**Imidazolepropionic acid**

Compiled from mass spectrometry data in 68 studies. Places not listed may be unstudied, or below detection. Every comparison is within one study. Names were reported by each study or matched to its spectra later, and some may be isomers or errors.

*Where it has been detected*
• blood plasma (Homo sapiens); 14 studies
• feces (Homo sapiens); 7 studies
• blood serum (Mus musculus); 6 studies
• blood plasma (Mus musculus); 5 studies
• blood serum (Homo sapiens); 3 studies
• urine (Homo sapiens); 3 studies
• feces (Mus musculus); 3 studies
• cecal contents (Mus musculus); 3 studies
• skeletal muscle (Bos taurus); 2 studies
• liver (Mus musculus); 2 studies
• colon contents (Mus musculus); 2 studies
• gastrocnemius muscle (Mus musculus); 2 studies
• hippocampus (Rattus norvegicus); 2 studies
• right ventricle (Rattus norvegicus); 2 studies
• blood plasma (Rattus norvegicus); 2 studies
• feces (microbial community with Homo sapiens); 2 studies
• MDCK cells (Canis lupus familiaris); 1 study
• blood plasma (Canis lupus familiaris); 1 study
• feces (Canis lupus familiaris); 1 study
• head (Drosophila melanogaster); 1 study
• scalp (Homo sapiens); 1 study
• blood serum (Homo sapiens with Plasmodium falciparum); 1 study
• liver (Homo sapiens); 1 study
• thyroid (Homo sapiens); 1 study
• fallopian tube epithelial cells (Homo sapiens); 1 study
• ovarian cancer cells (Homo sapiens); 1 study
• T cells (Homo sapiens); 1 study
• vitreous humor (Homo sapiens); 1 study
• IMR-90 cells (Homo sapiens); 1 study
• cecal contents (Mus musculus with Clostridioides difficile); 1 study
• lung (Mus musculus); 1 study
• blood plasma (Mus musculus with Plasmodium chabaudi); 1 study
• cecum (Mus musculus with Escherichia coli); 1 study
• cecum (Mus musculus); 1 study
• cultured kidney cells (Mus musculus); 1 study
• heart (Mus musculus); 1 study
• colon mucosa (Mus musculus); 1 study
• stomach contents (Mus musculus); 1 study
• proximal small intestine contents (Mus musculus); 1 study
• mid small intestine contents (Mus musculus); 1 study
• feces (Mus musculus with Limosilactobacillus reuteri); 1 study
• cerebral cortex (Mus musculus); 1 study
• CD4+ T cells (Mus musculus); 1 study
• portal vein plasma (Mus musculus); 1 study
• CD8+ T cells (Mus musculus); 1 study
• rumen fluid (Ovis aries); 1 study
• cortex (Rattus norvegicus); 1 study
• hypothalamus (Rattus norvegicus); 1 study
• gastrocnemius muscle (Rattus norvegicus); 1 study
• skeletal muscle (vastus lateralis) (Rattus norvegicus); 1 study
• heart (Rattus norvegicus); 1 study
• kidney (Rattus norvegicus); 1 study
• adrenal gland (Rattus norvegicus); 1 study
• colon (Rattus norvegicus); 1 study
• spleen (Rattus norvegicus); 1 study
• ovary (Rattus norvegicus); 1 study
• lung (Rattus norvegicus); 1 study
• small intestine (Rattus norvegicus); 1 study
• liver (Rattus norvegicus); 1 study
• brown adipose tissue (Rattus norvegicus); 1 study
• white adipose tissue (Rattus norvegicus); 1 study
• vena cava (Rattus norvegicus); 1 study

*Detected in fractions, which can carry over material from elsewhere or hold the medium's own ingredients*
• egg, polar extract (Apis mellifera); 1 study
• HT-29 cells, culture medium (Homo sapiens); 1 study
• Caco-2 cells, culture medium (Homo sapiens); 1 study

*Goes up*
• db/db diabetic vs db/m control, both at night (ZT17), in EDTA blood plasma of 10-month-old male db/db mice vs EDTA blood plasma of 10-month-old male db/m mice: 3.1-fold (n=3)
• metronidazole vs no antibiotic, both on high-fat diet, in cardiac puncture plasma of male C57BL/6J mice: 9.7-fold (n=8)
• vancomycin vs no antibiotic, both on high-fat diet, in cardiac puncture plasma of male C57BL/6J mice: 9-fold (n=7)
• vancomycin vs no antibiotic, both on high-fat diet, in portal vein plasma of male C57BL/6J mice: 10-fold (n=7)
• Crohn disease vs non-IBD controls, in serum of adult people: 2.5-fold (n=20)
• age 24 months vs birth, in feces of infants and young children: 9.5-fold (n=40)
• Altered Schaedler flora colonization vs germ-free, in feces of adult male C57BL/6 mice: 1.8-fold (n=6)
• specific pathogen free microbiota vs germ-free, in feces of adult male C57BL/6 mice: 390-fold (n=6)

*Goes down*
• Plasmodium chabaudi infection vs uninfected, in plasma of female NZO/HILtJ mice: 1.6-fold (n=10)
• high-fat diet vs chow diet, in cardiac puncture plasma of male C57BL/6J mice: 4.3-fold (n=8)
• high-fat diet vs chow diet, in portal vein plasma of male C57BL/6J mice: 3.9-fold (n=8)
• ozone vs air exposure, both on normal drinking water, in serum of adult male C57BL/6J mice: 1.6-fold (n=8)
• exclusive enteral nutrition diet vs omnivore diet, in stool of healthy adult volunteers: 6.6-fold (n=10)
• SLU-PP-915 vs vehicle, both after transverse aortic constriction, in heart tissue of mice: 10-fold (n=5)
• ozone vs air, both on control water, in lung tissue of adult male C57BL/6J mice: 2.7-fold (n=8)
• pasture-finished vs grain-finished, in cooked pectoralis profundus muscle of Black Angus cattle: 3-fold (n=18)